== Skel, Protein Skeletor, isoforms D/E, Drosophila melanogaster [Q9GPJ1] ==

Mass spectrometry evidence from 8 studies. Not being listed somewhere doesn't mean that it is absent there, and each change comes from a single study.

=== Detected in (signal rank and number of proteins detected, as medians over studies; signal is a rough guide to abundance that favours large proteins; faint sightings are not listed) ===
- female reproductive tract; #800 of 1700 (1 study)
- head; #1900 of 4600 (4 studies, 490 to 3000)
- larva; #2100 of 5100 (2 studies, 1600 to 2500)
- prepupa; #2700 of 6900 (1 study)
- whole body; #3300 of 4900 (2 studies, 2100 to 4500)